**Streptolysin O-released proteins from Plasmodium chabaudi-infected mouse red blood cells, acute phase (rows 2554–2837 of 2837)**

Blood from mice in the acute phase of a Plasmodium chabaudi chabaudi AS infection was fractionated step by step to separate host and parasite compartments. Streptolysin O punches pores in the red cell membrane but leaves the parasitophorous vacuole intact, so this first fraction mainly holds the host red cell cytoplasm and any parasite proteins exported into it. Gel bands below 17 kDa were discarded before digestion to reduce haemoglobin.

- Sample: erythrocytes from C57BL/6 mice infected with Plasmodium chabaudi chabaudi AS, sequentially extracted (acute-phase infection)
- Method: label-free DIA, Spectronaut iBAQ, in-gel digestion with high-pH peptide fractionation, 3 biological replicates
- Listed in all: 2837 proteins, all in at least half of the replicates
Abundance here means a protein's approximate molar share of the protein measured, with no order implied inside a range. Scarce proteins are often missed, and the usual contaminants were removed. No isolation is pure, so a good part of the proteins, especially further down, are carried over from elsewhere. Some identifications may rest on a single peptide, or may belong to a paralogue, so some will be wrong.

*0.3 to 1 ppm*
Abcf2 (ATP-binding cassette sub-family F member 2) from Mus musculus; Abi1 (Abl interactor 1) from Mus musculus; Ahcyl2 (Putative adenosylhomocysteinase 3) from Mus musculus; Ahsg (Alpha-2-HS-glycoprotein) from Mus musculus; Akap13 (A-kinase anchor protein 13) from Mus musculus; Ap3d1 (AP-3 complex subunit delta-1) from Mus musculus; Arf2 (ADP-ribosylation factor 2) from Mus musculus; Arhgap18 (Rho GTPase-activating protein 18) from Mus musculus; Arhgef1 (Rho guanine nucleotide exchange factor 1) from Mus musculus; Calcoco1 (Calcium-binding and coiled-coil domain-containing protein 1) from Mus musculus; Ckap5 (Cytoskeleton-associated protein 5) from Mus musculus; Cnot1 (CCR4-NOT transcription complex subunit 1) from Mus musculus; Col2a1 (Collagen alpha-1(II) chain) from Mus musculus; Col6a1 (Collagen alpha-1(VI) chain) from Mus musculus; Dhx29 (ATP-dependent RNA helicase DHX29) from Mus musculus; Dlgap4 (Disks large-associated protein 4) from Mus musculus; Dpp7 (Dipeptidyl peptidase 2) from Mus musculus; Dync1h1 (Cytoplasmic dynein 1 heavy chain 1) from Mus musculus; Dync1i2 (Cytoplasmic dynein 1 intermediate chain 2) from Mus musculus; Edc3 (Enhancer of mRNA-decapping protein 3) from Mus musculus; Exoc3 (Exocyst complex component 3) from Mus musculus; Exoc5 (Exocyst complex component 5) from Mus musculus; Exoc8 (Exocyst complex component 8) from Mus musculus.
Gak (Cyclin-G-associated kinase) from Mus musculus; Gemin5 (Gem-associated protein 5) from Mus musculus; Grap2 (GRB2-related adaptor protein 2) from Mus musculus; H2-T23 (H-2 class I histocompatibility antigen, D-37 alpha chain) from Mus musculus; Heatr3 (HEAT repeat-containing protein 3) from Mus musculus; Hnrnpdl (Heterogeneous nuclear ribonucleoprotein D-like) from Mus musculus; Hspa14 (Heat shock 70 kDa protein 14) from Mus musculus; Itsn1 (Intersectin-1) from Mus musculus; Kcnab2 (Voltage-gated potassium channel subunit beta-2) from Mus musculus; Kctd7 (BTB/POZ domain-containing protein KCTD7) from Mus musculus; Kyat3 (Kynurenine--oxoglutarate transaminase 3) from Mus musculus; Macf1 (Microtubule-actin cross-linking factor 1, isoforms 1/2/3/4) from Mus musculus; Mkln1 (Muskelin) from Mus musculus; Mocs3 (Adenylyltransferase and sulfurtransferase MOCS3) from Mus musculus; Mtmr3 (Phosphatidylinositol-3,5-bisphosphate 3-phosphatase MTMR3) from Mus musculus; Myo18a (Unconventional myosin-XVIIIa) from Mus musculus; Naga (Alpha-N-acetylgalactosaminidase) from Mus musculus; Nck2 (Cytoplasmic protein NCK2) from Mus musculus; Ngly1 (Peptide-N(4)-(N-acetyl-beta-glucosaminyl)asparagine amidase) from Mus musculus; Nisch (Nischarin) from Mus musculus; Nln (Neurolysin, mitochondrial) from Mus musculus; Npl (N-acetylneuraminate lyase) from Mus musculus; Nudt7 (Peroxisomal coenzyme A diphosphatase NUDT7) from Mus musculus.
Nup93 (Nuclear pore complex protein Nup93) from Mus musculus; Osbpl11 (Oxysterol-binding protein-related protein 11) from Mus musculus; Osbpl1a (Oxysterol-binding protein-related protein 1) from Mus musculus; PCHAS_0103800 (conserved Plasmodium protein, unknown function) from Plasmodium chabaudi; PCHAS_0108200 (nucleoporin NUP637, putative) from Plasmodium chabaudi; PCHAS_0108800 (protein KIC6, putative) from Plasmodium chabaudi; PCHAS_0112700 (AP2 domain transcription factor, putative) from Plasmodium chabaudi; PCHAS_0200400 (eukaryotic translation initiation factor 4E, putative) from Plasmodium chabaudi; PCHAS_0205900 (cyclin-dependent kinases regulatory subunit, putative) from Plasmodium chabaudi; PCHAS_0210200 (conserved Plasmodium protein, unknown function) from Plasmodium chabaudi; PCHAS_0210400 (conserved Plasmodium protein, unknown function) from Plasmodium chabaudi; PCHAS_0308500 (exosome complex component MTR3, putative) from Plasmodium chabaudi; PCHAS_0311400 (conserved Plasmodium protein, unknown function) from Plasmodium chabaudi; PCHAS_0319300 (fam-a protein) from Plasmodium chabaudi; PCHAS_0402600 (CLP1 P-loop domain-containing protein, putative) from Plasmodium chabaudi; PCHAS_0414100 (conserved Plasmodium protein, unknown function) from Plasmodium chabaudi; PCHAS_0414500 (zinc finger protein, putative) from Plasmodium chabaudi; PCHAS_0417200 (nucleoporin NUP221, putative) from Plasmodium chabaudi; PCHAS_0418800 (nucleoporin NUP138, putative) from Plasmodium chabaudi; PCHAS_0504700 (rRNA (cytosine-C(5))-methyltransferase, putative) from Plasmodium chabaudi; PCHAS_0509100 (exported protein 3, putative) from Plasmodium chabaudi; PCHAS_0512700 (partial CSTF domain-containing protein, putative) from Plasmodium chabaudi; PCHAS_0520200 (pyruvate kinase 2, putative) from Plasmodium chabaudi.
PCHAS_0620500 (ATP-dependent DNA helicase DDX31, putative) from Plasmodium chabaudi; PCHAS_0622200 (tRNAHis guanylyltransferase, putative) from Plasmodium chabaudi; PCHAS_0622600 (conserved Plasmodium protein, unknown function) from Plasmodium chabaudi; PCHAS_0624000 (kelch domain-containing protein, putative) from Plasmodium chabaudi; PCHAS_0703000 (conserved Plasmodium protein, unknown function) from Plasmodium chabaudi; PCHAS_0709500 (conserved Plasmodium protein, unknown function) from Plasmodium chabaudi; PCHAS_0711200 (WD repeat-containing protein, putative) from Plasmodium chabaudi; PCHAS_0711300 (protein KIC5, putative) from Plasmodium chabaudi; PCHAS_0715000 (conserved Plasmodium protein, unknown function) from Plasmodium chabaudi; PCHAS_0718600 (ATP-dependent RNA helicase DHX36, putative) from Plasmodium chabaudi; PCHAS_0723000 (adenylate kinase 2, putative) from Plasmodium chabaudi; PCHAS_0801900 (conserved Plasmodium protein, unknown function) from Plasmodium chabaudi; PCHAS_0809300 (translation initiation factor SUI1, putative) from Plasmodium chabaudi; PCHAS_0812800 (conserved Plasmodium protein, unknown function) from Plasmodium chabaudi; PCHAS_0822400 (conserved Plasmodium protein, unknown function) from Plasmodium chabaudi; PCHAS_0835000 (conserved Plasmodium protein, unknown function) from Plasmodium chabaudi; PCHAS_0904100 (DNA replication ATP-dependent helicase/nuclease DNA2, putative) from Plasmodium chabaudi; PCHAS_0905200 (AP2 domain transcription factor, putative) from Plasmodium chabaudi; PCHAS_0906500 (essential nuclear protein 1, putative) from Plasmodium chabaudi; PCHAS_0910900 (GTPase-activating protein, putative) from Plasmodium chabaudi; PCHAS_0918200 (JmjC domain-containing protein, putative) from Plasmodium chabaudi; PCHAS_0933700 (SPRY domain, putative) from Plasmodium chabaudi; PCHAS_0936300 (conserved Plasmodium protein, unknown function) from Plasmodium chabaudi.
PCHAS_1000900 (lysophospholipase, putative) from Plasmodium chabaudi; PCHAS_1003600 (ATP-dependent RNA helicase DDX51, putative) from Plasmodium chabaudi; PCHAS_1006400 (AAA family ATPase, putative) from Plasmodium chabaudi; PCHAS_1012600 (HID1 domain-containing protein, putative) from Plasmodium chabaudi; PCHAS_1012900 (HP12 protein homolog, putative) from Plasmodium chabaudi; PCHAS_1020400 (vacuolar protein sorting-associated protein 3, putative) from Plasmodium chabaudi; PCHAS_1021800 (conserved Plasmodium protein, unknown function) from Plasmodium chabaudi; PCHAS_1032000 (DnaJ protein, putative) from Plasmodium chabaudi; PCHAS_1104300 (MMS19-like protein, putative) from Plasmodium chabaudi; PCHAS_1109500 (peptidyl-prolyl cis-trans isomerase, putative) from Plasmodium chabaudi; PCHAS_1109700 (PDCD2 domain-containing protein, putative) from Plasmodium chabaudi; PCHAS_1110500 (MORN repeat protein, putative) from Plasmodium chabaudi; PCHAS_1112500 (CPSF domain-containing protein, putative) from Plasmodium chabaudi; PCHAS_1124400 (oxidoreductase, putative) from Plasmodium chabaudi; PCHAS_1129200 (ATP-dependent RNA helicase HAS1, putative) from Plasmodium chabaudi; PCHAS_1134800 (conserved Plasmodium protein, unknown function) from Plasmodium chabaudi; PCHAS_1139700 (pre-mRNA-splicing factor ATP-dependent RNA helicase PRP16, putative) from Plasmodium chabaudi; PCHAS_1141700 (conserved Plasmodium protein, unknown function) from Plasmodium chabaudi; PCHAS_1203200 (WD repeat-containing protein, putative) from Plasmodium chabaudi; PCHAS_1205800 (PPPDE peptidase, putative) from Plasmodium chabaudi; PCHAS_1206900 (histone deacetylase 2, putative) from Plasmodium chabaudi; PCHAS_1208200 (ribonuclease, putative) from Plasmodium chabaudi; PCHAS_1213500 (MO15-related protein kinase, putative) from Plasmodium chabaudi.
PCHAS_1215500 (U4/U6.U5 tri-snRNP-associated protein 1, putative) from Plasmodium chabaudi; PCHAS_1215600 (BSD domain-containing protein, putative) from Plasmodium chabaudi; PCHAS_1229200 (sentrin-specific protease 2, putative) from Plasmodium chabaudi; PCHAS_1230800 (ribonuclease, putative) from Plasmodium chabaudi; PCHAS_1240600 (7-helix-1 protein, putative) from Plasmodium chabaudi; PCHAS_1306200 (DEAD/DEAH box helicase, putative) from Plasmodium chabaudi; PCHAS_1306600 (oocyst rupture protein 2, putative) from Plasmodium chabaudi; PCHAS_1310500 (WD repeat-containing protein, putative) from Plasmodium chabaudi; PCHAS_1316900 (conserved protein, unknown function) from Plasmodium chabaudi; PCHAS_1319600 (conserved Plasmodium protein, unknown function) from Plasmodium chabaudi; PCHAS_1323500 (STAG domain-containing protein, putative) from Plasmodium chabaudi; PCHAS_1324700 (large ribosomal subunit nuclear export factor, putative) from Plasmodium chabaudi; PCHAS_1331400 (fam-a protein) from Plasmodium chabaudi; PCHAS_1332000 (YL1 nuclear protein, putative) from Plasmodium chabaudi; PCHAS_1347200 (conserved Plasmodium protein, unknown function) from Plasmodium chabaudi; PCHAS_1352600 (transmembrane emp24 domain-containing protein, putative) from Plasmodium chabaudi; PCHAS_1403700 (conserved Plasmodium protein, unknown function) from Plasmodium chabaudi; PCHAS_1407200 (RED-like protein, putative) from Plasmodium chabaudi; PCHAS_1418700 (structural maintenance of chromosomes protein 2, putative) from Plasmodium chabaudi; PCHAS_1423900 (drug/metabolite transporter DMT1, putative) from Plasmodium chabaudi; PCHAS_1436500 (WD repeat-containing protein, putative) from Plasmodium chabaudi; PCHAS_1442400 (small subunit rRNA processing factor, putative) from Plasmodium chabaudi; PCHAS_1448500 (pre-mRNA-splicing factor ATP-dependent RNA helicase PRP2, putative) from Plasmodium chabaudi.
PCHAS_1450500 (asparagine/aspartate rich protein, putative) from Plasmodium chabaudi; PCHAS_1450600 (homocysteine S-methyltransferase, putative) from Plasmodium chabaudi; PCHAS_1452200 (CCR4-NOT transcription complex subunit 4, putative) from Plasmodium chabaudi; PCHAS_1453200 (conserved protein, unknown function) from Plasmodium chabaudi; PCHAS_1456900 (conserved Plasmodium protein, unknown function) from Plasmodium chabaudi; PCHAS_1466700 (ATP-dependent RNA helicase DRS1, putative) from Plasmodium chabaudi; Pdcl3 (Phosducin-like protein 3) from Mus musculus; Pik3r1 (Phosphatidylinositol 3-kinase regulatory subunit alpha) from Mus musculus; Plec (Plectin) from Mus musculus; Pof1b (Protein POF1B) from Mus musculus; Pygl (Glycogen phosphorylase, liver form) from Mus musculus; Rdh13 (Retinol dehydrogenase 13) from Mus musculus; Rigi (Antiviral innate immune response receptor RIG-I) from Mus musculus; Rmnd5a (E3 ubiquitin-protein ligase RMND5A) from Mus musculus; Sbds (Ribosome maturation protein SBDS) from Mus musculus; Scyl2 (SCY1-like protein 2) from Mus musculus; Septin9 (Septin-9) from Mus musculus; Setd3 (Actin-histidine N-methyltransferase) from Mus musculus; Sh3glb2 (Endophilin-B2) from Mus musculus; Shc1 (SHC-transforming protein 1) from Mus musculus; Snrpd3 (Small nuclear ribonucleoprotein Sm D3) from Mus musculus; Stxbp5 (Syntaxin-binding protein 5) from Mus musculus; Tacc1 (Transforming acidic coiled-coil-containing protein 1) from Mus musculus.
Tax1bp1 (Tax1-binding protein 1 homolog) from Mus musculus; Tcp11l2 (T-complex protein 11-like protein 2) from Mus musculus; Thumpd3 (tRNA (guanine(6)-N(2))-methyltransferase THUMP3) from Mus musculus; Tnik (Traf2 and NCK-interacting protein kinase) from Mus musculus; Tom1l2 (TOM1-like protein 2) from Mus musculus; Tpp1 (Tripeptidyl-peptidase 1) from Mus musculus; Trmt11 (tRNA (guanine(10)-N(2))-methyltransferase TRMT11) from Mus musculus; Ttc1 (Tetratricopeptide repeat protein 1) from Mus musculus; U2af2 (Splicing factor U2AF 65 kDa subunit) from Mus musculus; Uba6 (Ubiquitin-like modifier-activating enzyme 6) from Mus musculus; Ube3c (Ubiquitin-protein ligase E3C) from Mus musculus; Ube4a (Ubiquitin conjugation factor E4 A) from Mus musculus; Ublcp1 (Ubiquitin-like domain-containing CTD phosphatase 1) from Mus musculus; Vav1 (Proto-oncogene vav) from Mus musculus; Vcpip1 (Deubiquitinating protein VCPIP1) from Mus musculus; Vcpkmt (Protein N-lysine methyltransferase METTL21D) from Mus musculus; Was (Actin nucleation-promoting factor WAS) from Mus musculus; Wwp2 (NEDD4-like E3 ubiquitin-protein ligase WWP2) from Mus musculus.

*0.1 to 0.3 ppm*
Acbd3 (Golgi resident protein GCP60) from Mus musculus; Aldh1l1 (Cytosolic 10-formyltetrahydrofolate dehydrogenase) from Mus musculus; Ampd2 (AMP deaminase 2) from Mus musculus; Ap4b1 (AP-4 complex subunit beta-1) from Mus musculus; Arfgef2/Arfgef1 (Brefeldin A-inhibited guanine nucleotide-exchange protein 2) from Mus musculus; Arhgap17 (Rho GTPase-activating protein 17) from Mus musculus; Atg2a (Autophagy-related protein 2 homolog A) from Mus musculus; Bicd2 (Protein bicaudal D homolog 2) from Mus musculus; Birc6 (Dual E2 ubiquitin-conjugating enzyme/E3 ubiquitin-protein ligase BIRC6) from Mus musculus; Ccdc22 (Coiled-coil domain-containing protein 22) from Mus musculus; Cep76 (Centrosomal protein of 76 kDa) from Mus musculus; Dcaf11 (DDB1- and CUL4-associated factor 11) from Mus musculus; Dctn1 (Dynactin subunit 1) from Mus musculus; Dhx30 (ATP-dependent RNA helicase DHX30) from Mus musculus.
Exoc4 (Exocyst complex component 4) from Mus musculus; Exoc7 (Exocyst complex component 7) from Mus musculus; Gga3 (ADP-ribosylation factor-binding protein GGA3) from Mus musculus; Gpd1l (Glycerol-3-phosphate dehydrogenase 1-like protein) from Mus musculus; Hs1bp3 (HCLS1-binding protein 3) from Mus musculus; Ifih1 (Interferon-induced helicase C domain-containing protein 1) from Mus musculus; Klhl25 (Kelch-like protein 25) from Mus musculus; Map1s (Microtubule-associated protein 1S) from Mus musculus; Mark2 (Serine/threonine-protein kinase MARK2) from Mus musculus; Mark3 (MAP/microtubule affinity-regulating kinase 3) from Mus musculus; Mettl13 (eEF1A lysine and N-terminal methyltransferase) from Mus musculus; Mindy3 (Ubiquitin carboxyl-terminal hydrolase MINDY-3) from Mus musculus; Nckap1 (Nck-associated protein 1) from Mus musculus; Nmi (N-myc-interactor) from Mus musculus.
Oga (Protein O-GlcNAcase) from Mus musculus; Osbpl9 (Oxysterol-binding protein-related protein 9) from Mus musculus; PCHAS_0200031 (PIR protein) from Plasmodium chabaudi; PCHAS_0201500 (phosphatidylinositol-4-phosphate 5-kinase, putative) from Plasmodium chabaudi; PCHAS_0311500 (conserved Plasmodium protein, unknown function) from Plasmodium chabaudi; PCHAS_0313700 (conserved Plasmodium protein, unknown function) from Plasmodium chabaudi; PCHAS_0403000 (spindle pole body protein, putative) from Plasmodium chabaudi; PCHAS_0512900 (merozoite TRAP-like protein, putative) from Plasmodium chabaudi; PCHAS_0514400 (conserved Plasmodium protein, unknown function) from Plasmodium chabaudi; PCHAS_0601800 (fam-a protein) from Plasmodium chabaudi; PCHAS_0607000 (DNA-directed RNA polymerase III subunit RPC2, putative) from Plasmodium chabaudi; PCHAS_0609500 (telomere repeat-binding zinc finger protein, putative) from Plasmodium chabaudi; PCHAS_0619100 (conserved Plasmodium protein, unknown function) from Plasmodium chabaudi; PCHAS_0716900 (serine/threonine protein kinase VPS15, putative) from Plasmodium chabaudi.
PCHAS_0724100 (vacuolar protein sorting-associated protein 9, putative) from Plasmodium chabaudi; PCHAS_0800400 (erythrocyte membrane antigen 1) from Plasmodium chabaudi; PCHAS_0801200 (conserved Plasmodium protein, unknown function) from Plasmodium chabaudi; PCHAS_0817700 (conserved Plasmodium protein, unknown function) from Plasmodium chabaudi; PCHAS_0830750 (conserved Plasmodium protein, unknown function) from Plasmodium chabaudi; PCHAS_0915600 (ubiquitin-protein ligase, putative) from Plasmodium chabaudi; PCHAS_1012300 (PHD finger protein PHD2, putative) from Plasmodium chabaudi; PCHAS_1013400 (conserved Plasmodium protein, unknown function) from Plasmodium chabaudi; PCHAS_1014900 (endonuclease/exonuclease/phosphatase family protein, putative) from Plasmodium chabaudi; PCHAS_1036900 (tubby domain-containing protein, putative) from Plasmodium chabaudi; PCHAS_1038400 (rRNA biogenesis protein RRP5, putative) from Plasmodium chabaudi; PCHAS_1116000 (conserved Plasmodium protein, unknown function) from Plasmodium chabaudi; PCHAS_1130300 (phosphoinositide phosphatase SAC1, putative) from Plasmodium chabaudi; PCHAS_1133200 (conserved Plasmodium protein, unknown function) from Plasmodium chabaudi.
PCHAS_1219500 (ABC transporter I family member 1, putative) from Plasmodium chabaudi; PCHAS_1224600 (conserved Plasmodium protein, unknown function) from Plasmodium chabaudi; PCHAS_1312200 (ATP-dependent RNA helicase MAK5, putative) from Plasmodium chabaudi; PCHAS_1318400 (histone deacetylase, putative) from Plasmodium chabaudi; PCHAS_1329800 (conserved Plasmodium protein, unknown function) from Plasmodium chabaudi; PCHAS_1334200 (conserved Plasmodium protein, unknown function) from Plasmodium chabaudi; PCHAS_1338800 (RNA 3'-terminal phosphate cyclase-like protein, putative) from Plasmodium chabaudi; PCHAS_1341500 (conserved Plasmodium protein, unknown function) from Plasmodium chabaudi; PCHAS_1362200 (conserved Plasmodium protein, unknown function) from Plasmodium chabaudi; PCHAS_1369700 (conserved Plasmodium protein, unknown function) from Plasmodium chabaudi; PCHAS_1404100 (tetratricopeptide repeat protein, putative) from Plasmodium chabaudi; PCHAS_1417500 (AP2 domain transcription factor AP2-FG, putative) from Plasmodium chabaudi; PCHAS_1418200 (nucleolar complex protein 4, putative) from Plasmodium chabaudi; PCHAS_1435800 (symplekin domain-containing protein, putative) from Plasmodium chabaudi.
PCHAS_1445300 (conserved Plasmodium protein, unknown function) from Plasmodium chabaudi; PCHAS_1445700 (WD repeat-containing protein, putative) from Plasmodium chabaudi; PCHAS_1447400 (WD repeat-containing protein, putative) from Plasmodium chabaudi; PCHAS_1461700 (clathrin adaptor domain-containing protein, putative) from Plasmodium chabaudi; Pde3a (cGMP-inhibited 3',5'-cyclic phosphodiesterase 3A) from Mus musculus; Samhd1 (Deoxynucleoside triphosphate triphosphohydrolase SAMHD1) from Mus musculus; Septin6 (Septin-6) from Mus musculus; Snx24 (Sorting nexin-24) from Mus musculus; Srrt (Serrate RNA effector molecule homolog) from Mus musculus; Tnrc6b (Trinucleotide repeat-containing gene 6B protein) from Mus musculus; Trip12 (E3 ubiquitin-protein ligase TRIP12) from Mus musculus; Ttn (Titin) from Mus musculus; Tubgcp2 (Gamma-tubulin complex component 2) from Mus musculus; Tut7 (Terminal uridylyltransferase 7) from Mus musculus.
Ubr2 (E3 ubiquitin-protein ligase UBR2) from Mus musculus; Vps13c (Intermembrane lipid transfer protein VPS13C) from Mus musculus; Ythdc2 (3'-5' RNA helicase YTHDC2) from Mus musculus.

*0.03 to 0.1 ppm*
Apaf1 (Apoptotic protease-activating factor 1) [O88879] from Mus musculus; Apob (Apolipoprotein B-100) [E9Q414] from Mus musculus; C4b (Complement C4-B) [P01029] from Mus musculus; Hcfc1 (Host cell factor 1) [Q61191] from Mus musculus; Htt (Huntingtin) [P42859] from Mus musculus; Mtor (Serine/threonine-protein kinase mTOR) [Q9JLN9] from Mus musculus; Nup214 (Nuclear pore complex protein Nup214) [Q80U93] from Mus musculus; PCHAS_0303200 (repetitive organellar protein, putative) from Plasmodium chabaudi; PCHAS_0822800 (tetratricopeptide repeat protein, putative) from Plasmodium chabaudi; PCHAS_0827200 (protein kinase, putative) from Plasmodium chabaudi; PCHAS_1006200 (conserved Plasmodium protein, unknown function) from Plasmodium chabaudi; PCHAS_1307500 (zinc finger protein, putative) from Plasmodium chabaudi; PCHAS_1363900 (VPS13 domain-containing protein, putative) from Plasmodium chabaudi; PCHAS_1408800 (conserved Plasmodium protein, unknown function) from Plasmodium chabaudi; Prrc2a (Protein PRRC2A) [Q7TSC1] from Mus musculus; Xrn1 (5'-3' exoribonuclease 1) [P97789] from Mus musculus.

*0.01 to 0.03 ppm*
PCHAS_0502900 (tRNA wybutosine-synthesizing protein, putative); PCHAS_1343800 (conserved Plasmodium protein, unknown function).